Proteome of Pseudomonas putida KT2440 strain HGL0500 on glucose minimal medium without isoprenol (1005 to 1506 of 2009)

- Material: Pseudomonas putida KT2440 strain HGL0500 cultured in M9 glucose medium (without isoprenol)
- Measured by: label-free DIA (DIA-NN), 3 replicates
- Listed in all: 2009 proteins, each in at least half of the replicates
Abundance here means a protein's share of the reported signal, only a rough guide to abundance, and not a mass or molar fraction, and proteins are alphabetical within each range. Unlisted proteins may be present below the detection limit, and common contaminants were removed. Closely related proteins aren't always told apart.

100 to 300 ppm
gene	protein
algC	Phosphomannomutase/phosphoglucomutase
apaG	Protein ApaG
aroE	Shikimate dehydrogenase (NADP(+))
astA-II	Arginine N-succinyltransferase, subunit alpha
cbcX	Choline / betaine / carnitine ABC transporter-substrate binding protein
ccmF	Holocytochrome c synthetase
ccoN-I	cytochrome-c oxidase
ccoN-II	cytochrome-c oxidase
coq7	3-demethoxyubiquinol 3-hydroxylase
cti	Esterified fatty acid cis/trans isomerase
darP	Dual-action ribosomal maturation protein DarP
degS	Quality control serine endoprotease DegS
dld2	D-lactate dehydrogenase (cytochrome)
dppA-II	Dipeptide ABC transporter-periplasmic binding protein
eco	Ecotin
engB	Probable GTP-binding protein EngB
estB	Carboxylesterase 2
fkpB	Peptidyl-prolyl cis-trans isomerase
fliA	RNA polymerase sigma factor FliA
fliM	Flagellar motor switch protein FliM
ftsI	Peptidoglycan D,D-transpeptidase FtsI
fusB	Elongation factor G 2
gatC	Aspartyl/glutamyl-tRNA(Asn/Gln) amidotransferase subunit C
gcvH1	Glycine cleavage system H protein 1
gmhA	Phosphoheptose isomerase
gmk	Guanylate kinase
hflX	GTPase HflX
hmgB	fumarylacetoacetase
hslV	ATP-dependent protease subunit HslV
kdsA1	2-dehydro-3-deoxyphosphooctonate aldolase 1
kgtP	Alpha-ketoglutarate permease
lnt	Apolipoprotein N-acyltransferase
metN1	Methionine import ATP-binding protein MetN 1
metR-I	HTH-type transcriptional regulator MetR
metXS	Homoserine O-succinyltransferase
mlaD	Phospholipid ABC transporter binding protein
mmsB	3-hydroxyisobutyrate dehydrogenase
mnmE	tRNA modification GTPase MnmE
msbA	ATP-dependent lipid A-core flippase
mutL	DNA mismatch repair protein MutL
nfuA	Fe/S biogenesis protein NfuA
nuoH	NADH-quinone oxidoreductase subunit H
nuoL	NADH-quinone oxidoreductase subunit L
opdP	Glycine-glutamate dipeptide porin
opgH	Glucans biosynthesis glucosyltransferase H
orn	Oligoribonuclease
pdxH	Pyridoxine/pyridoxamine 5'-phosphate oxidase
potA	Spermidine/putrescine import ATP-binding protein PotA
PP_0002	Uncharacterized protein PP_0002
PP_0088	Luciferase-like monooxygenase
PP_0202	CBS domain-containing protein
PP_0501	NAD-dependent epimerase/dehydratase family protein
PP_0541	Acetyltransferase, GNAT family
PP_0804	Protein secretion ABC efflux system, permease and ATP-binding protein
PP_0820	GCN5-related N-acetyltransferase
PP_0891	Lipid/polyisoprenoid-binding YceI-like domain-containing protein
PP_0971	SnoaL-like domain-containing protein
PP_0973	Nucleoid-associated protein PP_0973
PP_1060	Glutamate synthase, large subunit
PP_1184	Dienelactone hydrolase family protein
PP_1190	DUF1456 family protein
PP_1289	UPF0246 protein PP_1289
PP_1475	CAIB/BAIF family protein
PP_1666	DUF2066 domain-containing protein
PP_1901	UPF0434 protein PP_1901
PP_1987	Methlytransferase, UbiE/COQ5 family
PP_2053	DUF3144 domain-containing protein
PP_2105	DUF883 domain-containing protein
PP_2140	PasA protein
PP_2223	Uncharacterized protein
PP_2277	Uncharacterized protein
PP_2323	N-acetyltransferase domain-containing protein
PP_2462	Lipoprotein
PP_3067	PIN like domain-containing protein
PP_3155	Metal-pseudopaline receptor CntO
PP_3404	AB hydrolase-1 domain-containing protein
PP_3415	Transcriptional regulator, LacI family
PP_3506	Magnesium chelatase, subunit ChII
PP_3644	Monooxygenase subunit
PP_3699	Uncharacterized protein
PP_3765	H-NS family protein MvaT
PP_4277	Transcriptional regulator, GntR family
PP_4319	Lipoprotein
PP_4460	Transcriptional regulator, LysR family
PP_4515	Transcriptional regulator, MarR family
PP_4539	Transcriptional regulator, LysR family
PP_4570	Aspartyl/asparaginy/proline hydroxylase domain-containing protein
PP_4682	Uncharacterized protein
PP_4770	DUF2076 domain-containing protein
PP_4871	Cytokinin riboside 5'-monophosphate phosphoribohydrolase
PP_5090	Cell division protein
PP_5113	Predicted Zn-dependent peptidases
PP_5378	Metal-binding protein
prmB	Ribosomal protein uL3 glutamine methyltransferase
radA	DNA repair protein RadA
rhlB	ATP-dependent RNA helicase RhlB
rlmB	23S rRNA (guanosine-2'-O-)-methyltransferase RlmB
rlmL	Ribosomal RNA large subunit methyltransferase K/L
rsmA	Ribosomal RNA small subunit methyltransferase A
rubB	
slyD	Peptidyl-prolyl cis-trans isomerase
sohB	Inner membrane peptidase
sspB	ClpXP protease specificity-enhancing factor
thrB	Homoserine kinase
trmB	tRNA (guanine-N(7)-)-methyltransferase
trpG	
truD	tRNA pseudouridine synthase D
xdhB	Xanthine dehydrogenase subunit XdhB
yadG	ABC transporter-ATP binding subunit
yciH	Translation-related factor
ydcP	Peptidase
yhfA	OsmC family protein
yqhD	Alcohol dehydrogenase, NAD(P)-dependent
zwf	Glucose-6-phosphate 1-dehydrogenase

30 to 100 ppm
gene	name
actP-I	Cation/acetate symporter ActP
adh	
agmR	Glycerol metabolism activator
aguA	Agmatine deiminase
aldA	Aldehyde dehydrogenase
alr	Broad specificity amino-acid racemase
amaB	aldehyde dehydrogenase (NAD(+))
anmK	Anhydro-N-acetylmuramic acid kinase
apaH	Bis(5'-nucleosyl)-tetraphosphatase, symmetrical
apt	Adenine phosphoribosyltransferase
argC2	N-acetyl-gamma-glutamyl-phosphate reductase 2
aroK	Shikimate kinase
aroQ1	3-dehydroquinate dehydratase 1
bglX	Periplasmic beta-glucosidase
bioB	Biotin synthase
bkdR	Bkd operon transcriptional regulator
bolA	DNA-binding transcriptional dual regulator
cadA-II	P-type Cu(+) transporter
cadA-III	P-type Zn(2+) transporter
cbcV	Choline / betaine / carnitine ABC transporter-ATP binding subunit
ccmE	Cytochrome c-type biogenesis protein CcmE
cioA	Ubiquinol oxidase subunit I, cyanide insensitive
clpV	Protein ClpV1
cmaX	CmaX protein
cmoM	tRNA 5-carboxymethoxyuridine methyltransferase
cmpX	Small-conductance mechanosensitive channel
coaE	Dephospho-CoA kinase
cobI	Precorrin-2 C(20)-methyltransferase
cobJ	Precorrin-3B C17-methyltransferase
codA	Cytosine deaminase / isoguanine deaminase
colR	DNA-binding response regulator
creA	
csoR	Repressor of copper utilisation proteins
cspA-I	Major cold shock protein
cumA	Multicopper oxidase
curA	NADPH-dependent curcumin/dihydrocurcumin reductase
cusF	Probable exported copper efflux protein
cyaY	Iron-sulfur cluster assembly protein CyaY
cysQ	3'(2'),5'-bisphosphate nucleotidase CysQ
dadA2	D-amino acid dehydrogenase 2
dbpA	ATP-dependent RNA helicase, specific for 23S rRNA
dctA	C4-dicarboxylate transport protein
dctD-I	HTH-type transcriptional regulatory protein TyrR
dpkA	Delta(1)-pyrroline-2-carboxylate/Delta(1)-piperideine-2-carboxylate reductase
dppB	Dipeptide ABC transporter-putative membrane subunit
dsrE	
dusA	tRNA-dihydrouridine(20/20a) synthase
dut	Deoxyuridine 5'-triphosphate nucleotidohydrolase
dxr	1-deoxy-D-xylulose 5-phosphate reductoisomerase
epd	Erythrose-4-phosphate dehydrogenase
erpA	Iron-sulfur cluster insertion protein ErpA
estC	Carboxylesterase
eutB	Ethanolamine ammonia-lyase large subunit
eutC	Ethanolamine ammonia-lyase small subunit
exbB	Biopolymer transport protein ExbB
fdhE	Protein FdhE homolog
fdoH	Formate dehydrogenase iron-sulfur subunit
flgE	Flagellar hook protein FlgE
fliD	Flagellar hook-associated protein 2
fliF	Flagellar M-ring protein
fliG	Flagellar motor switch protein FliG
fliL	Flagellar protein FliL
folC	Dihydrofolate synthase/folylpolyglutamate synthase
folM	Dihydromonapterin reductase
frmC	S-formylglutathione hydrolase
fruK	Phosphofructokinase
ftsK	DNA translocase FtsK
ftsX	Cell division protein FtsX
gad	
gcvT	Aminomethyltransferase
glgB	1,4-alpha-glucan branching enzyme GlgB
glgX	Glycogen debranching enzyme
glnD	Bifunctional uridylyltransferase/uridylyl-removing enzyme
glpR	DNA-binding transcriptional repressor-GlpR-glycerol-3-phosphate
gltJ	Glutamate / aspartate ABC transporter-permease subunit
gltK	Glutamate/aspartate import permease protein GltK
gltL	Glutamate / aspartate ABC transporter-ATP binding subunit
glyA1	Serine hydroxymethyltransferase 1
gmhB	D-glycero-beta-D-manno-heptose-1,7-bisphosphate 7-phosphatase
gpx	Glutathione peroxidase
gstA	Protein GstA
gstB	Glutathione S-transferase reducing arsenate to arsenite
gtsC	Mannose/glucose ABC transporter, permease protein
hda	Regulator of DnaA that prevents premature reinitiation of DNA replication
hexR	HTH-type transcriptional regulator HexR
hflD	High frequency lysogenization protein HflD homolog
hisI	Phosphoribosyl-AMP cyclohydrolase
hpd	4-hydroxyphenylpyruvate dioxygenase
hsdS	Type I restriction-modification system, S subunit
hslR	Heat shock protein 15
hutC	Histidine utilization repressor
hutG	N-formylglutamate deformylase
ihfB	Integration host factor subunit beta
iscA	Iron-binding protein IscA
iscR	DNA-binding transcriptional dual regulator 2Fe-2S cluster IscR
iscX	Donor of Fe2+ and regulator of cysteine desulfurase activity
ispA	Farnesyl diphosphate synthase
kguT	2-ketogluconate transporter, putative
ldhA	D-lactate dehydrogenase
livF-II	High-affinity branched-chain amino acid transport ATP-binding protein
lpd3	
lptC	Lipopolysaccharide export system protein LptC
lpxB	Lipid-A-disaccharide synthase
lpxD	UDP-3-O-acylglucosamine N-acyltransferase
lysA-I	Diaminopimelate decarboxylase
maf-2	7-methyl-GTP pyrophosphatase
mazG	Nucleoside triphosphate pyrophosphohydrolase
mexF	Efflux pump membrane transporter
miaA	tRNA dimethylallyltransferase
minC	Probable septum site-determining protein MinC
mioC	
mltB	Membrane-bound lytic murein transglycosylase B
moeA	Molybdopterin molybdenumtransferase
moeB	Molybdopterin-synthase adenylyltransferase
motA	Flagellar motor rotation protein
motB	Flagellar motor rotation protein
mrdA-II	Peptidoglycan D,D-transpeptidase MrdA
mrpAB	K(+)/H(+) antiporter subunit A/B
msrC	Free methionine-(R)-sulfoxide reductase
murB	UDP-N-acetylenolpyruvoylglucosamine reductase
murG	UDP-N-acetylglucosamine--N-acetylmuramyl-(pentapeptide) pyrophosphoryl-undecaprenol N-acetylglucosamine transferase
murU	N-acetylmuramate alpha-1-phosphate uridylyltransferase
mutM	Formamidopyrimidine-DNA glycosylase
nadA	Quinolinate synthase
nlpD	
ntrC	
nudL	NUDIX hydrolase with low 3-phosphohydroxypyruvate phosphatase activity
nuoA	NADH-quinone oxidoreductase subunit A
nuoM	NADH-quinone oxidoreductase subunit M
opdT-I	Tyrosine-specific outer membrane porin D
paaX	DNA-binding transcriptional repressor PaaX(Phenylacetyl-CoA)
pcaJ	3-oxoadipate CoA-transferase subunit B
pcm	Protein-L-isoaspartate O-methyltransferase
pdxA	4-hydroxythreonine-4-phosphate dehydrogenase
pdxB	Erythronate-4-phosphate dehydrogenase
phoU	Phosphate-specific transport system accessory protein PhoU
plsB	Glycerol-3-phosphate acyltransferase
pncB	Nicotinate phosphoribosyltransferase
pncC	NMN amidohydrolase
pntB	NAD(P) transhydrogenase subunit beta
pprA	
PP_0019	Uncharacterized protein
PP_0091	Lipoprotein
PP_0094	5'-nucleotidase
PP_0111	Electron transport protein SCO1/SenC
PP_0122	DUF2782 domain-containing protein
PP_0166	Membrane fusion protein (MFP) family protein
PP_0182	Uncharacterized protein
PP_0215	Response regulator
PP_0228	serine O-acetyltransferase
PP_0242	Transcriptional regulator, TetR family
PP_0285	Probable Fe(2+)-trafficking protein
PP_0288	Oxalate/formate antiporter
PP_0318	DUF904 domain-containing protein
PP_0408	Hydrolase or acyltransferase
PP_0430	Uncharacterized protein
PP_0500	dTDP-4-dehydrorhamnose reductase
PP_0512	Lipoprotein
PP_0563	diguanylate cyclase
PP_0576	Lipoprotein
PP_0581	3-oxoacyl-(Acyl-carrier-protein) reductase
PP_0637	Transposase
PP_0694	Chromosome partitioning protein
PP_0695	Uncharacterized protein
PP_0747	Hypoxanthine-guanine phosphoribosyltransferase
PP_0749	Uncharacterized protein
PP_0756	Phospholipid/glycerol acyltransferase domain-containing protein
PP_0893	ThiJ/PfpI family protein
PP_0919	ATPase
PP_0939	Carbon-nitrogen hydrolase family protein
PP_0982	Lipopolysaccharide export system permease protein LptF
PP_1013	histidine kinase
PP_1056	Iron-chelator utilization protein
PP_1057	Transcriptional regulator, PadR family
PP_1062	MutT/nudix family protein
PP_1078	ABC transporter, ATP-binding protein
PP_1104	AotO-related protein
PP_1120	Uncharacterized protein
PP_1135	Uncharacterized protein
PP_1142	DUF2288 domain-containing protein
PP_1204	Lipoprotein
PP_1209	Cold-shock protein
PP_1214	Probable transcriptional regulatory protein PP_1214
PP_1230	DUF945 domain-containing protein
PP_1262	LysR family transcriptional regulator
PP_1274	Oxidoreductase, short-chain dehydrogenase/reductase family
PP_1353	Small-conductance mechanosensitive channel
PP_1397	Uncharacterized protein
PP_1406	DUF4917 domain-containing protein
PP_1442	Proteinase inhibitor I42 chagasin domain-containing protein
PP_1454	Gamma carbonic anhydrase family protein
PP_1459	CBS domain protein
PP_1494	diguanylate cyclase
PP_1498	Lipoprotein
PP_1502	OmpA family protein
PP_1519	Lipoprotein
PP_1549	Transcriptional regulator, Cro/CI family
PP_1585	Antidote protein
PP_1686	Glutathione peroxidase
PP_1717	Uncharacterized protein
PP_1738	Serine/threonine protein kinase
PP_1789	phosphoglycolate phosphatase
PP_1792	Glycosyl transferase, group 2 family protein
PP_1794	DUF4214 domain-containing protein
PP_1795	Uncharacterized protein
PP_1806	Arabinose 5-phosphate isomerase
PP_1832	Oxidase
PP_1865	Transposase
PP_1898	MotA/TolQ/ExbB proton channel family protein
PP_1910	Large ribosomal RNA subunit accumulation protein YceD
PP_1958	Uncharacterized protein
PP_1964	dGMP, dTMP, dhydroxyCMP kinase
PP_1968	TetR family transcriptional regulator
PP_1970	Lipoprotein
PP_1971	DUF1285 domain-containing protein
PP_2003	Lipoprotein
PP_2013	Calcineurin-like phosphoesterase domain-containing protein
PP_2016	DUF2797 domain-containing protein
PP_2032	ATPase
PP_2111	Aerotaxis receptor
PP_2121	Lipoprotein
PP_2129	MOSC domain-containing protein
PP_2138	DUF1653 domain-containing protein
PP_2147	Peptidoglycan-binding protein CsiV
PP_2166	Anti-anti-sigma factor
PP_2175	3-oxoacyl-(Acyl-carrier-protein) reductase
PP_2189	DUF883 domain-containing protein
PP_2292	Uncharacterized protein
PP_2305	PNPLA domain-containing protein
PP_2307	CHAD domain-containing protein
PP_2325	2-dehydropantoate 2-reductase
PP_2332	Retropepsin-like aspartic endopeptidase domain-containing protein
PP_2379	Cytochrome oxidase biogenesis protein
PP_2424	RNA 2',3'-cyclic phosphodiesterase
PP_2449	SPOR domain-containing protein
PP_2536	Glutathione S-transferase family protein
PP_2550	Probable transcriptional regulatory protein PP_2550
PP_2583	Acetyltransferase, GNAT family
PP_2601	Transcriptional regulator, IclR family
PP_2652	Hydratase/decarboxylase
PP_2666	Rhodanese domain-containing protein
PP_3106	Uncharacterized protein
PP_3128	non-specific protein-tyrosine kinase
PP_3145	DUF3313 domain-containing protein
PP_3192	YheO domain-containing protein
PP_3227	Transcriptional regulator, LysR family
PP_3289	Acetyltransferase, GNAT family
PP_3359	Hydroxycinnamic acid degradation regulator
PP_3361	Aminotransferase
PP_3431	ThiJ/PfpI family protein
PP_3501	Transposase
PP_3527	Transcriptional regulator, TetR family
PP_3558	Amino acid transporter, periplasmic amino acid-binding protein
PP_3602	2,5-dioxovalerate dehydrogenase
PP_3610	DNA alkylation repair protein
PP_3611	Uncharacterized protein
PP_3680	OLD protein-like TOPRIM domain-containing protein
PP_3705	Uncharacterized protein
PP_3706	ATP-grasp fold RimK-type domain-containing protein
PP_3720	NAD(P)H quinone oxidoreductase
PP_3742	Glutathione S-transferase family protein
PP_3758	histidine kinase
PP_3761	histidine kinase
PP_3825	DUF1883 domain-containing protein
PP_3896	Transcriptional regulator, Cro/CI family
PP_3925	Aminoglycoside phosphotransferase domain-containing protein
PP_3988	ATP-binding protein
PP_3989	DNA (cytosine-5-)-methyltransferase
PP_3997	Glycosyl transferase
PP_4054	DUF2934 domain-containing protein
PP_4151	Excisionase domain protein
PP_4199	Lipoprotein
PP_4200	Solute-binding protein family 3/N-terminal domain-containing protein
PP_4261	Cation-transporting P-type ATPase
PP_4295	TetR family transcriptional regulator
PP_4313	Peptidyl-prolyl cis-trans isomerase
PP_4334	ParA family protein
PP_4396	Flagellar biosynthesis protein FlgN
PP_4482	Transcriptional regulator, AraC family
PP_4563	S1 motif domain-containing protein
PP_4574	VWA domain-containing protein
PP_4748	Amino acid ABC transporter, periplasmic amino acid-binding protein
PP_4760	Alcohol dehydrogenase, zinc-containing
PP_4785	Sel1 repeat family protein
PP_4786	DUF1820 family protein
PP_4817	MaoC domain protein
PP_4849	DnaK protein
PP_4906	HDOD domain-containing protein
PP_4921	Transporter, NCS1 nucleoside transporter family
PP_4923	Outer membrane efflux protein
PP_4932	D-arabinose 1-dehydrogenase
PP_4938	Glycosyl transferase
PP_4943	Glycosyl transferase
PP_4949	Peptidase, TldD/PmbA family
PP_4971	Membrane-bound lytic murein transglycosylase A
PP_4988	Chemotaxis protein CheA
PP_5034	Uncharacterized 21.2 kDa protein in hutC 3'region
PP_5039	DUF924 domain-containing protein
PP_5094	Pyridoxal phosphate homeostasis protein
PP_5100	dITP/XTP pyrophosphatase
PP_5114	Ribosomal RNA small subunit methyltransferase D
PP_5144	NRDE family protein
PP_5279	(S)-ureidoglycine aminohydrolase cupin domain-containing protein
PP_5305	Epimerase/dehydratase-related protein
PP_5319	Lipoprotein
PP_5322	Metal ion transporter
PP_5331	Long-chain acyl-CoA thioester hydrolase
PP_5345	Acetyltransferase, GNAT family
PP_5350	Transcriptional regulator, RpiR family
PP_5365	Fatty acid methyltransferase
PP_5377	Metal-binding protein
PP_5393	Metal-binding chaperone
prfA	Peptide chain release factor 1
prmA	Ribosomal protein L11 methyltransferase
prmC	Release factor glutamine methyltransferase
psd	Phosphatidylserine decarboxylase proenzyme
pstS	
pucM	5-hydroxyisourate hydrolase
purN	Phosphoribosylglycinamide formyltransferase
puuE	Allantoinase
pxpA2	5-oxoprolinase subunit A 2
queC	7-cyano-7-deazaguanine synthase
queD	6-carboxy-5,6,7,8-tetrahydropterin synthase
queF	NADPH-dependent 7-cyano-7-deazaguanine reductase
recG	ATP-dependent DNA helicase RecG
recN	DNA repair protein RecN
recQ	DNA helicase RecQ
ribE	Riboflavin synthase
ribF	Riboflavin biosynthesis protein
rimM	Ribosome maturation factor RimM
rlmE	Ribosomal RNA large subunit methyltransferase E
rlmJ	Ribosomal RNA large subunit methyltransferase J
rmlD	
rnc	Ribonuclease 3
rnd	Ribonuclease D
rnk	Regulator of nucleotide diphosphokinase
rnt	Ribonuclease T
rph	Ribonuclease PH
rsmC	Ribosomal RNA small subunit methyltransferase C
rsmJ	Ribosomal RNA small subunit methyltransferase J
ruvB	Holliday junction branch migration complex subunit RuvB
sbcB	Exodeoxyribonuclease I
sbcC	Nuclease SbcCD subunit C
sbcD	Nuclease SbcCD subunit D
scpC	Propionyl-CoA:succinate CoA transferase
sdhE	FAD assembly factor SdhE
secF	Protein-export membrane protein SecF
selA	L-seryl-tRNA(Sec) selenium transferase
selD	Selenide, water dikinase
sixA	Phosphohistidine phosphatase SixA
smc	Chromosome partition protein Smc
smpB	SsrA-binding protein
sspA	Stringent starvation protein A
tam	Trans-aconitate methyltransferase
tatD	Mg-dependent cytoplasmic DNase / RNase
tauA	Taurine ABC transporter periplasmic binding subunit
thiD	hydroxymethylpyrimidine kinase
trhO	tRNA uridine(34) hydroxylase
trkA	Trk system potassium uptake protein TrkA
trmA	tRNA/tmRNA (uracil-C(5))-methyltransferase
trmL	tRNA (cytidine(34)-2'-O)-methyltransferase
trpF	N-(5'-phosphoribosyl)anthranilate isomerase
trxC	Thioredoxin 2
tsaC	Threonylcarbamoyl-AMP synthase
tsaD	tRNA N6-adenosine threonylcarbamoyltransferase
ttcA	tRNA-cytidine(32) 2-sulfurtransferase
ttg2F	BolA family protein
ubiH	2-octaprenyl-6-methoxyphenyl hydroxylase
ubiJ	Ubiquinone biosynthesis accessory factor UbiJ
ubiK	Ubiquinone biosynthesis accessory factor UbiK
waaF	lipopolysaccharide heptosyltransferase II
wbpY	Glycosyl transferase WbpY
xenA	XenA
ybaK	Cys-tRNA(Pro)/Cys-tRNA(Cys) deacylase
ybiT	Probable ATP-binding protein YbiT
ycaC-I	Hydrolase
ycaC-IV	Hydrolase
ycfH	tRNA D-aminoacylase
ycgB	Type IV piliation protein
yciO	Maturation enzyme
ydcS	Polyamine ABC transporter, periplasmic polyamine-binding protein
yeaE	Methylglyoxal reductase
yejF	ABC-type dipeptide transporter
yfcH	Conserved protein with NAD(P)-binding Rossmann-fold domain
yfiH	Purine nucleoside phosphorylase
ygaU	Potassium binding protein Kbp
ypfJ	Zinc metalloprotease
yrpB	Nitronate monooxygenase